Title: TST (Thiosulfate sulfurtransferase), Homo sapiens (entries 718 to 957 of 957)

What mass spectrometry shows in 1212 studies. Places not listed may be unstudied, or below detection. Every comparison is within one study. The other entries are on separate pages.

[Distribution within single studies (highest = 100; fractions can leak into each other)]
- KYSE-270 cells 100, SU.86.86 cells 92, COR-L24 cells 19, TT cells 1
- Caco-2 cells membranes 100
- NUGC cells 100, MKN cells 7
- iPSC-derived endothelial cells 100, HUVEC 87, induced pluripotent stem cells 40
- CAL-33 cells 100, HEK293T cells 96, SK-N-AS cells 33, Jurkat cells 14
- PLC/PRF/5 cells 100, HuH-1 cells 91, Hep3B cells 67, HepG2 cells 59, down to HLE cells 3
- MCF7 cells 100, NCI-H1975 cells 76, NCI-H2030 cells 60, K562 cells 30, down to Jurkat cells 4
- AsPC-1 cells 100, HPAC cells 15, MIA PaCa-2 cells 10, Panc 10.05 cells 6, down to SW1990 cells 4
- LNCaP cells 100, HepG2 cells 65, A549 cells 49, MCF7 cells 38, down to K562 cells 6
- PLC/PRF/5 cells 100, HuH-1 cells 92, Hep3B cells 67, HepG2 cells 59, down to HLE cells 3
- NCI-H1437 cells culture medium 100, NCI-H1975 cells culture medium 51, NCI-H23 cells culture medium 11
- astrocytes 100, GIN31 cells 47, GIN28 cells 38, GIN8 cells 23
- astrocytes membranes 100, GIN31 cells membranes 37, GIN28 cells membranes 29, GIN8 cells membranes 24
- CaOV3 cells 100, KURAMOCHI cells 85, OVSAHO cells 82, IGROV1 cells 72, down to A2780 cells 24
- gastric tumor tissue 100, gastric tumor stroma 14, gastric tumor tissue immune cells 6
- fractions of neural stem cells: cytosol 100, whole 90, nucleus 32
- MOLM-16 cells 100, NOMO-1 cells 45, K562 cells 24
- MCF10A cells 100, BT-549 cells 38, MDA-MB-231 cells 24
- fractions of MDA-MB-231 cells: motile vesicles 100, blebbisomes 49, small extracellular vesicles 30, large extracellular vesicles 18

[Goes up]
- 6 Gy irradiation (48 h) vs untreated, in PBRM1 knockout cells [human 1BR3-hTERT immortalized fibroblasts]: 1.5x (n=2)
- 22Rv1 prostate cancer cells vs benign RWPE-1 cells, both in MEM [human 22Rv1 prostate cancer cells vs human RWPE-1 benign prostate epithelial cells]: 2.6x (n=3)
- PTGES3 CRISPRi knockdown vs control sgRNA [human 22Rv1 prostate cancer cells expressing CRISPRi]: 1.5x (n=3)
- doxycycline-induced EWSR1-FLI1 knockdown vs untreated [human A673 Ewing sarcoma cells with doxycycline-inducible EWSR1-FLI1 shRNA]: 2.3x (n=3)
- osteogenic induction for 14 days vs growth medium (day 0), control shRNA cells [human ASC/TERT1 adipose-derived mesenchymal stem cells carrying a control shRNA vector]: 1.6x (n=3)
- EBV infection (4 days) vs uninfected [primary B cells isolated from human peripheral blood and cultured]: 1.9x (n=3)
- EBV infection (7 days) vs uninfected [primary B cells isolated from human peripheral blood and cultured]: 2.4x (n=3)
- EBV infection (14 days) vs uninfected [primary B cells isolated from human peripheral blood and cultured]: 2.4x (n=3)
- EBV infection (28 days) vs uninfected [primary B cells isolated from human peripheral blood and cultured]: 2.5x (n=3)
- tazemetostat vs DMSO, wild-type HIV-1 infection [human CD4+ T cells infected in vitro with wild-type HIV-1]: 2.2x (n=6)
- doxycycline-induced EWSR1-FLI1 knockdown vs untreated [human CHLA-10 Ewing sarcoma cells with doxycycline-inducible EWSR1-FLI1 shRNA]: 1.6x (n=3)
- differentiated cells vs stem cells [differentiated epithelial cells of human colon organoids grown in vitro vs stem cells of human colon organoids grown in vitro]: 1.6x (n=3)
- STM METTL3 inhibitor vs DMSO [cultured human cells]: 2.5x (n=4)
- 30 days of differentiation vs undifferentiated stem cells [human neocortex-derived neuroepithelial stem cell cultures]: 2.5x (n=3)
- 60 days of differentiation vs undifferentiated stem cells [human neocortex-derived neuroepithelial stem cell cultures]: 3.1x (n=3)
- 90 days of differentiation vs undifferentiated stem cells [human neocortex-derived neuroepithelial stem cell cultures]: 3.1x (n=3)
- 120 days of differentiation vs undifferentiated stem cells [human neocortex-derived neuroepithelial stem cell cultures]: 2x (n=2)
- rosiglitazone vs solvent control [adipocytes differentiated in culture from stromal vascular fraction cells of human subcutaneous adipose tissue]: 17x (n=7)
- embryoid bodies vs iPSCs [embryoid bodies differentiated from human hi12 iPSCs vs human hi12 induced pluripotent stem cells]: 1.4x (n=3)
- embryoid body differentiation vs undifferentiated stem cells [embryoid bodies differentiated from human HS980 embryonic stem cells vs human HS980 embryonic stem cells]: 1.8x (n=3)
- Barrett's esophagus vs normal esophagus [esophageal biopsies from humans]: 3.1x (n=5)
- doxycycline-induced EWSR1-FLI1 knockdown vs untreated [human EW-1 Ewing sarcoma cells with doxycycline-inducible EWSR1-FLI1 shRNA]: 1.7x (n=3)
- doxycycline-induced EWSR1-FLI1 knockdown vs untreated [human EW-22 Ewing sarcoma cells with doxycycline-inducible EWSR1-FLI1 shRNA]: 1.5x (n=3)
- neoplastic parenchyma vs histologically healthy acinar parenchyma [microdissected parenchymal regions of pancreas from pancreatic ductal adenocarcinoma patients]: 1.7x (n=9)
- CSC-enriched spheroids in serum-free 3D culture vs adherent parental cells in serum-containing medium [human HCT116 colorectal cancer cells]: 2.3x (n=3)
- MRPS27 knockout vs wild type [human HEK293 cells]: 1.8x (n=4)
- hypoxia (1% O2, 1 week) vs normoxia (21% O2) [human HEK293 wild-type cells]: 2.6x (n=3)
- 14 days on 2D polystyrene vs day 0 [CD34-positive hematopoietic stem cells from mobilized peripheral blood of healthy donors, expanded in vitro]: 2.1x (n=4)
- 14 days on 3D PDMS scaffolds vs day 0 [CD34-positive hematopoietic stem cells from mobilized peripheral blood of healthy donors, expanded in vitro]: 2.8x (n=4)
- day 12 of hepatogenic differentiation vs day 0 undifferentiated [human induced pluripotent stem cells undergoing hepatogenic differentiation]: 6.9x (n=4)
- day 12 of HC3X differentiation vs day 0 undifferentiated [human induced pluripotent stem cells undergoing hepatogenic differentiation]: 24x (n=4)
- day 20 of HC3X differentiation vs day 0 undifferentiated [human induced pluripotent stem cells undergoing hepatogenic differentiation]: 28x (n=4)
- follistatin vs untreated [human embryonic stem cell-derived skeletal muscle myotubes (GENEA016 line) differentiated in culture]: 1.7x (n=3)
- HCMV infection (72 h) vs mock, in ZAP knockout cells [human HFF-1 foreskin fibroblasts]: 1.6x (n=4)
- venetoclax-azacitidine resistant subline vs parental [human HL-60 acute myeloid leukemia cells]: 2.1x (n=4)
- narciclasine (24 h) vs DMSO [human HMC3 microglial cells]: 1.6x (n=3)
- Torin2 (24 h) vs DMSO [human HMC3 microglial cells]: 2x (n=3)
- miR-940 overexpression vs control pre-miR transfection [human HT-1080 fibrosarcoma cells]: 1.8x (n=4)
- PHD2 and GSTP1 double knockout vs control [human HT29 colorectal cancer cells]: 1.7x (n=3)
- day 7 vs day 0 of differentiation [human imBMEP-A immortalized bone marrow erythroid progenitor cells]: 1.8x (n=8)
- replicative senescent vs proliferative, both ATP-supplemented [NP-40-insoluble fraction of human IMR90 lung fibroblasts]: 1.8x (n=4)
- replicative senescent vs proliferative [NP-40-soluble fraction of human IMR90 lung fibroblasts]: 1.6x (n=4)
- replicative senescent vs proliferative, both ATP-supplemented [NP-40-soluble fraction of human IMR90 lung fibroblasts]: 1.6x (n=4)
- replicative senescent vs proliferative [total lysate of human IMR90 lung fibroblasts]: 1.6x (n=4)
- serum starvation (0.01% FBS, 1 day) vs complete medium [proliferative early-passage human IMR90 lung fibroblasts]: 2.2x (n=3)
- replicative senescence vs proliferative cells [human IMR90 lung fibroblasts]: 1.5x (n=4)
- induced hepatocytes vs iPSCs, both control [induced hepatocytes differentiated from human iPSCs in culture vs human induced pluripotent stem cells]: 6.1x (n=5)
- differentiation time point 10 vs time point 1 [human iPSC-derived NGN2-induced glutamatergic neurons]: 2.6x (n=2)
- day 1 vs day 0 of neuronal differentiation [H9 human embryonic stem cells differentiating into induced neurons by NGN2 induction]: 1.6x (n=2)
- day 2 vs day 0 of neuronal differentiation [H9 human embryonic stem cells differentiating into induced neurons by NGN2 induction]: 2.9x (n=2)
- day 4 vs day 0 of neuronal differentiation [H9 human embryonic stem cells differentiating into induced neurons by NGN2 induction]: 2.4x (n=2)
- day 6 vs day 0 of neuronal differentiation [H9 human embryonic stem cells differentiating into induced neurons by NGN2 induction]: 1.8x (n=2); this study has 4 more such comparisons
- iPSC-derived endothelial cells (day 21) vs undifferentiated iPSCs [human iPSC-derived endothelial cells vs human induced pluripotent stem cells]: 2.6x (n=3)
- day 17 of differentiation vs day 0 [human induced pluripotent stem cells differentiated into keratinocytes in culture]: 3.1x (n=5)
- day 3 of neuronal differentiation vs undifferentiated iPSCs [human KOLF2.1J iPSCs differentiated into neurons in culture]: 2x (n=5)
- day 7 of neuronal differentiation vs undifferentiated iPSCs [human KOLF2.1J iPSCs differentiated into neurons in culture]: 1.6x (n=5)
- 10 nM obatoclax (24 h) vs DMSO, in P525L mutant FUS-eGFP neurons [iPSC-derived neurons expressing FUS-eGFP]: 2.1x
- day 3 vs day 0 of doxycycline-induced NGN3 differentiation [human NGN3-inducible iPSC-derived neurons (NGN3m line) differentiated in culture]: 2.3x (n=3)
- day 5 vs day 0 of doxycycline-induced NGN3 differentiation [human NGN3-inducible iPSC-derived neurons (NGN3m line) differentiated in culture]: 4x (n=3)
- day 5 vs day 3 of doxycycline-induced NGN3 differentiation [human NGN3-inducible iPSC-derived neurons (NGN3m line) differentiated in culture]: 1.7x (n=3)
- day 9 of differentiation vs day 0 iPSCs [human Ff-I01 iPSCs differentiated into hepatocyte-like cells in 2D culture]: 1.7x (n=3)
- day 11 of differentiation vs day 0 iPSCs [human Ff-I01 iPSCs differentiated into hepatocyte-like cells in 2D culture]: 2.1x (n=3)
- day 13 of differentiation vs day 0 iPSCs [human Ff-I01 iPSCs differentiated into hepatocyte-like cells in 2D culture]: 4.5x (n=3)
- day 17 of differentiation vs day 0 iPSCs [human Ff-I01 iPSCs differentiated into hepatocyte-like cells in 2D culture]: 20x (n=2)
- day 21 of differentiation vs day 0 iPSCs [human Ff-I01 iPSCs differentiated into hepatocyte-like cells in 2D culture]: 17x (n=3)
- CTL019 CAR-T cells (3 days) vs no CAR-T cells, non-targeting control [human JeKo-1 mantle cell lymphoma cells with CRISPR activation]: 1.5x (n=3)
- pitavastatin (24 h) vs DMSO, in BRAF-inhibitor resistant cells [human K029A melanoma cells]: 1.3x (n=3)
- PMA vs untreated, in SNORD127-inactivated cells [human K562 cells with SNORD127 gene inactivated]: 1.8x (n=3)
- PMA vs untreated, in SNORD98-inactivated cells [human K562 cells with SNORD98 gene inactivated]: 2x (n=4)
- PMA vs untreated, in SNORD91A-inactivated cells [human K562 cells with SNORD91A gene inactivated]: 2x (n=4)
- differentiation day 2 (48 h) vs proliferating myoblasts (day -1) [immortalized human KM155C25 skeletal muscle satellite cells]: 1.4x (n=3)
- differentiation day 3 (72 h) vs proliferating myoblasts (day -1) [immortalized human KM155C25 skeletal muscle satellite cells]: 1.6x (n=3)
- differentiation day 4 (96 h) vs proliferating myoblasts (day -1) [immortalized human KM155C25 skeletal muscle satellite cells]: 1.8x (n=3)
- hepatocellular carcinoma vs intrahepatic cholangiocarcinoma on normal liver [fresh-frozen tumour tissue from patients with liver or bile duct cancers]: 3.6x (n=6)
- bicalutamide-resistant vs parental [human LNCaP prostate cancer cells grown in 2D culture]: 2.6x (n=3)
- apalutamide-resistant vs parental [human LNCaP prostate cancer cells grown in 2D culture]: 2.1x (n=3)
- bicalutamide-resistant vs parental [human LNCaP prostate cancer cells grown as 3D organoids in matrix]: 2x (n=4)
- apalutamide-resistant vs parental [human LNCaP prostate cancer cells grown as 3D organoids in matrix]: 1.7x (n=4)
- LNCaP prostate cancer cells vs benign RWPE-1 cells, both in MEM [human LNCaP prostate cancer cells vs human RWPE-1 benign prostate epithelial cells]: 5x (n=3)
- co-culture with neural progenitor cells vs spheroids alone [human MCF-7 breast cancer cells FACS-sorted from 3D spheroids]: 2.9x (n=4)
- palbociclib (7 days) vs DMSO, in serum-containing medium [human MDA-MB-231 breast cancer cells]: 2.2x (n=2)
- palbociclib (7 days) vs DMSO, serum-free medium for the last 24 h [human MDA-MB-231 breast cancer cells]: 2x (n=3)
- doxycycline-induced EWSR1-FLI1 knockdown vs untreated [human MHH-ES-1 Ewing sarcoma cells with doxycycline-inducible EWSR1-FLI1 shRNA]: 3.1x (n=3)
- wild-type COX4I1 cDNA vs empty vector [mitochondria isolated from COX4I1-knockout human MOLM-13 leukemia cells]: 1.3x (n=3)
- M1 polarization (LPS + IFN-gamma) vs M2 polarization (IL-4 + IL-13) [in vitro polarized macrophages derived from blood monocytes of healthy donors]: 1.6x (n=3)
- IGF1 supplementation vs none, day 8 of differentiation [primary human myotubes differentiated in culture from skeletal muscle myoblasts in serum-free medium]: 1.7x (n=4)
- day 10 vs day 1 of differentiation, with IGF1 [primary human myotubes differentiated in culture from skeletal muscle myoblasts in serum-free medium]: 1.7x (n=4)
- doxycycline-induced CDS2 knockout vs DMSO vehicle [human OMM2.5 uveal melanoma cells expressing Cas9 with a doxycycline-inducible CDS2 sgRNA]: 1.5x (n=3)
- RMC-7977 (168 h) vs DMSO [human PANC-1 pancreatic cancer cells]: 1.9x (n=3)
- day 59 duct-like organoids vs day 13 pancreatic progenitors [pancreatic cells differentiated in vitro from human embryonic stem cell line HUES8]: 3.4x (n=3)
- 5 uM brequinar (24 h) vs DMSO [human PaTu-8902 pancreatic cancer cells]: 1.5x (n=3)
- 500 nM brequinar (7 days) vs DMSO [human PaTu-8902 pancreatic cancer cells]: 2.6x (n=3)
- 5 uM brequinar (7 days) vs DMSO [human PaTu-8902 pancreatic cancer cells]: 2.5x (n=3)
- 500 nM brequinar (24 h) vs DMSO [human PaTu-8988T pancreatic cancer cells]: 1.5x (n=3)
- 5 uM brequinar (24 h) vs DMSO [human PaTu-8988T pancreatic cancer cells]: 3.4x (n=3)
- long-term zinc treatment vs untreated [human PC-3 prostate cancer cells]: 1.8x (n=3)
- PC3 prostate cancer cells vs benign RWPE-1 cells, both in MEM [human PC3 prostate cancer cells vs human RWPE-1 benign prostate epithelial cells]: 2.2x (n=3)
- doxycycline-induced EWSR1-FLI1 knockdown vs untreated [human POE Ewing sarcoma cells with doxycycline-inducible EWSR1-FLI1 shRNA]: 1.9x (n=3)
- doxycycline-induced EWSR1-FLI1 knockdown vs untreated [human RD-ES Ewing sarcoma cells with doxycycline-inducible EWSR1-FLI1 shRNA]: 1.5x (n=3)
- day 8 vs day 0 of neuronal induction, 2D culture [human ReNcell neural stem cells differentiated into neurons]: 1.7x (n=2)
- day 18 vs day 0 of neuronal induction, 2D culture [human ReNcell neural stem cells differentiated into neurons]: 2.2x (n=2)
- doxycycline-induced EWSR1-FLI1 knockdown vs untreated [human RH-1 Ewing sarcoma cells with doxycycline-inducible EWSR1-FLI1 shRNA]: 2.2x (n=3)
- palbociclib alone (enlarged) vs palbociclib plus Torin1 for 6 days [human RPE1 cells arrested in G1 with palbociclib]: 1.5x (n=3)
- enlarged cells vs contact-inhibited cells, both in palbociclib for 6 days [human RPE1 cells arrested in G1 with palbociclib]: 1.5x (n=3)
- doxycycline-induced EWSR1-FLI1 knockdown vs untreated [human SK-ES-1 Ewing sarcoma cells with doxycycline-inducible EWSR1-FLI1 shRNA]: 1.5x (n=3)
- FB23-2 (8 µM, 24 h) vs DMSO [patient-derived SU-DIPGXIII diffuse midline glioma cells]: 2.2x (n=3)
- MZ1-resistant vs parental [human SUM159 breast cancer cells]: 2.3x (n=4)
- SW620 vs SW480 cells [human SW620 colorectal adenocarcinoma cells vs human SW480 colorectal adenocarcinoma cells]: 2.4x (n=3)
- semantic dementia vs non-demented controls [laser-microdissected grey matter of temporal cortex from human post-mortem brain]: 2.1x (n=22)
- MVA infection (12 h) vs mock-infected (12 h) [PMA-differentiated human THP-1 macrophages]: 1.4x (n=2)
- 2% DMSO vs N2B27 medium without DMSO [human naive pluripotent stem cells differentiated in 2D culture toward trophectoderm]: 4.3x
- 10 µM ALGERNON (72 h) vs untreated [human U251 glioblastoma cells]: 1.6x (n=3)
- temozolomide for 6 days vs untreated [human U251 glioblastoma cells under continuous temozolomide treatment]: 1.6x (n=5)
- reconditioning with whole blood vs decellularized [tissue-engineered human veins]: 2.6x (n=15)
- etoposide-resistant WERI-ETOR vs parental WERI-RB1 [human WERI-RB1 retinoblastoma cells]: quantified only in WERI-ETOR (n=5)
- aging vs control [human WI-38 fibroblast cells]: 1.8x

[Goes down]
- PeS-9 (4 µM, 48 h) vs DMSO vehicle [human 22Rv1 prostate cancer cells]: 2x (n=3)
- gemcitabine (20 nM, 24 h) vs untreated [human A375 melanoma cells]: 1.5x (n=3)
- term vs second trimester gestation [extracellular vesicles isolated from human amniotic fluid]: 3.4x (n=6)
- Crohn's disease affected area vs control [ascending colon biopsies from pediatric patients]: 3.4x (n=32)
- ulcerative colitis affected area vs control [ascending colon biopsies from pediatric patients]: 3.2x (n=30)
- Crohn's disease affected area vs non-affected area [ascending colon biopsies from pediatric patients]: 2.3x (n=32)
- 7 days storage vs immediate processing, citrate tube [large extracellular vesicles isolated from blood plasma of healthy adults]: 85x (n=3)
- prototypic OROV BeAn infection vs mock [brain organoids derived from human induced pluripotent stem cells]: 1.6x (n=3)
- BT-549 triple-negative breast cancer cells vs non-tumorigenic MCF-10A cells [human BT-549 breast cancer cells vs human MCF-10A breast epithelial cells]: 2.5x (n=9)
- RS-35d (20 µM, 24 h) vs DMSO vehicle [human BxPC-3 pancreatic ductal adenocarcinoma cells]: 3.1x (n=3)
- 3D culture vs 2D culture [human C3A hepatocellular carcinoma cells]: 1.6x (n=3)
- hESC-macrophage engraftment vs no macrophages, day 3 [engineered cardiac microtissues from human embryonic stem cell-derived cardiomyocytes and fibroblasts]: 1.6x (n=7)
- day 43 vs day 0 of differentiation [human cerebral organoids derived from stem cells]: 1.3x (n=4)
- day 70 vs day 0 of differentiation [human cerebral organoids derived from stem cells]: 1.5x (n=4)
- day 120 vs day 0 of differentiation [human cerebral organoids derived from stem cells]: 1.5x (n=4)
- colorectal cancer tumor vs adjacent normal tissue [colon tissue from colorectal cancer patients]: 1.5x (n=45)
- colorectal cancer vs adenoma [colorectal carcinoma tissue vs colorectal adenoma tissue]: 2x (n=30)
- cortical organoids (IDMA medium) vs undifferentiated iPSCs [10-week cortical organoids differentiated from human induced pluripotent stem cells vs human induced pluripotent stem cells (UCLiOO017-A-1 line)]: 2.9x (n=3)
- cortical organoids (BrainPhys medium) vs undifferentiated iPSCs [10-week cortical organoids differentiated from human induced pluripotent stem cells vs human induced pluripotent stem cells (UCLiOO017-A-1 line)]: 2.2x (n=3)
- FBL knockdown vs scrambled control, 96 h [cultured human cells]: 1.4x (n=3)
- GC7 vs untreated [human DU145 prostate cancer cells]: 3.9x (n=3)
- STIL vs FOXJ1-negative epithelium [laser-microdissected epithelial cells from human fallopian tube lesions and high-grade serous carcinoma]: 1.7x (n=8)
- p53 signature vs FOXJ1-negative epithelium [laser-microdissected epithelial cells from human fallopian tube lesions and high-grade serous carcinoma]: 1.7x (n=5)
- invasive carcinoma vs FOXJ1-negative epithelium [laser-microdissected epithelial cells from human fallopian tube lesions and high-grade serous carcinoma]: 2x (n=6)
- auranofin vs untreated control [human HCT116 colorectal carcinoma cells]: 2.1x (n=3)
- COX6B1 knockout vs wild type [human HEK293 cells]: 4.1x (n=3)
- ATP5F1B knockout vs wild type [human HEK293 cells]: 2.9x (n=3)
- NDUFA8 knockout vs wild type [human HEK293T cells]: 1.5x (n=3)
- NDUFS2 knockout vs wild type [human HEK293T cells]: 1.5x (n=3)
- HNF4A DNA-binding domain deletion vs wild type, at day 16 [immature hepatocytes (day 16 of differentiation) derived from human embryonic stem cells]: 3x (n=4)
- 50 µM mitragynine (24 h) vs DMSO vehicle [human HT-29 colorectal adenocarcinoma cells]: 1.7x (n=5)
- FAM134C-GFP rescue vs double knockout without rescue [human H9 embryonic stem cell-derived induced neurons at day 12 of differentiation]: 1.3x (n=3)
- Crohn's disease vs healthy control [intestinal biopsies (ileum or colon) from newly diagnosed, treatment-naive patients and healthy controls]: 2.1x (n=67)
- passage 0 vs day 17 of differentiation [human induced pluripotent stem cells differentiated into keratinocytes in culture]: 3.1x (n=5)
- day 4 of differentiation vs day 0 iPSCs [human Ff-I01 iPSCs differentiated into hepatocyte-like cells in 2D culture]: 2.5x (n=2)
- chronic BRAF-inhibitor resistant vs parental, both DMSO-treated [human K029A melanoma cells]: 1.6x (n=3)
- pitavastatin plus GGPP vs pitavastatin alone, in BRAF-inhibitor resistant cells [human K029A melanoma cells]: 1.4x (n=3)
- heat shock (0 h recovery) vs mock shock [NP-40-soluble proteins of human K562 cells]: 1.6x (n=3)
- heat shock (1 h recovery) vs mock shock [NP-40-soluble proteins of human K562 cells]: 1.6x (n=3)
- heat shock (2 h recovery) vs mock shock [NP-40-soluble proteins of human K562 cells]: 1.5x (n=3)
- heat shock (3 h recovery) vs mock shock [NP-40-soluble proteins of human K562 cells]: 1.7x (n=3)
- MYLIP knockdown vs non-targeting control [lysosomes isolated by Lyso-IP from human K562 CRISPRi cells (total lysosomal extract)]: 1.5x (n=3)
- chromophobe renal cell carcinoma tumour vs adjacent healthy kidney tissue [adjacent non-tumour kidney tissue from patients with chromophobe renal cell carcinoma]: 3.2x (n=10)
- day 34 vs day 22 of differentiation [kidney organoids differentiated from human induced pluripotent stem cells]: 2.6x (n=3)
- hepatocellular carcinoma tumor vs adjacent non-tumor tissue [liver tissue from patients with hepatocellular carcinoma]: 2x (n=124)
- lymphocyte-rich hepatocellular carcinoma vs adjacent normal tissue [formalin-fixed paraffin-embedded liver tissue from patients with hepatocellular carcinoma]: 2.2x (n=13)
- severe alcohol-related hepatitis vs healthy liver [RIPA-soluble protein fraction of human liver tissue]: 1.6x (n=11)
- large cell neuroendocrine carcinoma vs adenocarcinoma [early-stage non-small cell lung cancer tumours]: 1.5x (n=10)
- M1 macrophages vs monocytes [monocyte-derived myeloid cells from healthy human blood donors vs monocytes from healthy human blood donors]: 2.6x (n=3)
- M2 macrophages vs monocytes [monocyte-derived myeloid cells from healthy human blood donors vs monocytes from healthy human blood donors]: 2.3x (n=3)
- human plasma-like medium vs conventional DMEM, both in 2D culture [human MCF-7 breast cancer cells]: 1.6x (n=4)
- long-term estrogen-deprived (LTED) vs parental, both serum-starved and unstimulated [human MCF7 breast cancer cells]: 1.9x (n=3)
- tamoxifen-resistant (TAMR) vs parental, both serum-starved and unstimulated [human MCF7 breast cancer cells]: 4.3x (n=3)
- tamoxifen-resistant (TAMR) cells with 4-hydroxytamoxifen vs parental cells in normal medium [human MCF7 breast cancer cells]: 2.8x (n=3)
- TR-57 (150 nM, 48 h) vs DMSO vehicle [human MDA-MB-231 triple-negative breast cancer cells]: 3.4x (n=11)
- MDA-MB-231 triple-negative breast cancer cells vs non-tumorigenic MCF-10A cells [human MDA-MB-231 breast cancer cells vs human MCF-10A breast epithelial cells]: 4.2x (n=9)
- COX4I1 sgRNA vs control sgRNA [mitochondria isolated from human MOLM-13 Cas9-expressing leukemia cells]: 1.7x (n=3)
- pancreatoblastoma vs normal [formalin-fixed paraffin-embedded pancreas tissue from people]: 1.9x (n=9)
- JNJ-64619178 plus indisulam (96 h) vs DMSO [human PSN1 pancreatic cancer cells]: 1.9x (n=8)
- 48 h after enzymatic dissociation vs undissociated monolayer [human induced pluripotent stem cell-derived retinal pigment epithelium monolayers]: 1.5x (n=3)
- HFrEF with right ventricular dysfunction vs non-failing donor hearts [right ventricular myocardium of human hearts]: 1.6x (n=10)
- 10 µM TBBPA vs DMSO (8 days) [in vitro differentiated human SGBS adipocytes]: 2.1x (n=4)
- differentiated vs undifferentiated, wild type [human SH-SY5Y neuroblastoma cells]: 2.1x (n=3)
- TNF plus cycloheximide (24 h) vs before treatment [culture supernatant of human THP-1 cells]: 2.1x (n=4)
- CPSF6 knockdown vs non-silencing control, both at 32 °C [human U-2 OS osteosarcoma cells]: 1.5x (n=4)
- CPSF6 knockdown vs non-silencing control, both at 39 °C [human U-2 OS osteosarcoma cells]: 1.9x (n=4)
- 32 °C vs 37 °C in CPSF6 knockdown cells [human U-2 OS osteosarcoma cells]: 1.6x (n=4)
- EL133 vs DMSO [human U2OS cells]: 1.5x (n=4)

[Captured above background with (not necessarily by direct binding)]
- ppsHA pull-down vs biotin alone [pull-downs with NeutrAvidin beads from lysates of human bone marrow stromal cells]: quantified only in ppsHA (n=5)
- anti-SSBP1 antibody vs control IgG [antibody-guided proximity-labeling pull-downs from human HEK293T cells]: 6.7x (n=3)
- anti-TOMM20 antibody vs control IgG [antibody-guided proximity-labeling pull-downs from human HEK293T cells]: 7.6x (n=3)
- split TurboID tau repeat domain proximity labeling vs mock transfection [streptavidin pull-downs of biotinylated proteins from human HEK293T cells]: quantified only in split TurboID TauRD (n=6)
- 3D spheroids (tumor-initiating cell enriched) vs 2D culture [human L3.6pl pancreatic cancer cells]: 1.6x (n=2)

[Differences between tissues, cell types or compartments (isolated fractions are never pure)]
- embryonal carcinoma cells vs foreskin fibroblasts [Homo sapiens]: 1.7x lower (n=3)
- primary adipocytes vs stromal vascular fraction [Homo sapiens]: 1.9x higher (n=7)
- density fraction 4 (endo-lysosomal-enriched EVs) vs fraction 1 (plasma membrane-enriched EVs) [extracellular vesicles isolated by density gradient from postmortem brain tissue of individuals with Alzheimer's disease]: 2.4x lower (n=8)
- nucleus vs cytoplasm in mock-infected cells [Homo sapiens cultured cells]: 9.1x lower (n=4)
- fibroblastic foci vs IPF alveoli [laser-capture microdissected formalin-fixed lung tissue from humans]: 4.5x lower (n=12)
- tumor cell regions vs cancer-associated fibroblast regions [Homo sapiens]: 6.8x higher (n=3)
- HCT116 vs HCT15 cells, both with BSA vehicle [Homo sapiens]: 1.7x lower (n=6)
- hepatic stellate cells vs hepatocytes [Homo sapiens]: 31x lower (n=3)
- HepG2 cells vs PH5CH hepatocytes [Homo sapiens]: 3.6x higher (n=3)
- HT-29 cells vs iPSCs [Homo sapiens]: 4.7x higher (n=3)
- Huh-7 Lunet hepatoma cells vs HEK293 cells [Homo sapiens]: 4.2x higher (n=4)
- HUVECs vs iPSCs [Homo sapiens]: 2.2x higher (n=3)
- KURAMOCHI vs NIHOVCAR3 cells [Homo sapiens]: 1.9x higher (n=6)
- CD44-negative GLAST-negative oligodendrocyte-like cells vs CD44-positive GLAST-positive astrocyte-like cells [sorted cells of the IDH1-mutant astrocytoma-derived line LGG275 after growth factor withdrawal]: 1.5x lower (n=3)
- liver sinusoidal endothelial cells vs hepatocytes [Homo sapiens]: 62x lower (n=3)
- MCF-7 vs HEK293 cells [Homo sapiens]: 4.4x higher (n=3)
- MoVes vs small EVs [extracellular vesicles from human MDA-MB-231 breast cancer cells]: 3.4x higher (n=3)
- nucleus vs whole cell input [human neural stem cells]: 2.7x lower (n=4)
- nucleus vs cytosol [human neural stem cells]: 3x lower (n=4)
- hSYN1::dTomato+ neurons vs SOX2::EGFP+ progenitors at day 40 [Homo sapiens]: 1.5x lower (n=3)
- hSYN1::dTomato+ neurons vs SOX2::EGFP+ progenitors at day 60 [Homo sapiens]: 1.9x lower (n=3)
- hSYN1::dTomato+ neurons vs SOX2::EGFP+ progenitors at day 90 [Homo sapiens]: 1.6x lower (n=3)
- hSYN1::dTomato+ neurons vs SOX2::EGFP+ progenitors at day 120 [Homo sapiens]: 1.8x lower (n=3)
- islets vs exocrine tissue, non-pregnant [Homo sapiens]: 3.6x lower (n=6)
- stroma vs tumor epithelium [Homo sapiens]: 5.5x lower (n=15)
- SCC-25 cells vs HSC-6 cells [Homo sapiens]: 2.4x higher (n=3)
- type II vs type I fibers, before training [Homo sapiens skeletal muscle]: 1.9x lower (n=12)
- type II vs type I fibers, before training [Homo sapiens skeletal muscle]: 1.8x lower (n=12)
- subacromial bursa vs supraspinatus tendon [Homo sapiens]: 1.7x higher (n=7)
- whole adipose tissue vs stromal vascular fraction [Homo sapiens]: 1.5x higher (n=7)
- white matter vs cortex in control brain [laser-microdissected formalin-fixed post-mortem human brain tissue]: 2x higher (n=3)

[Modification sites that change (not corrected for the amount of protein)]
- K236 acetylation (Q16762): HDAC3 knockout with catalytically inactive HDAC3 vs wild type [human HAP1 cells]: 1.7x lower (n=3)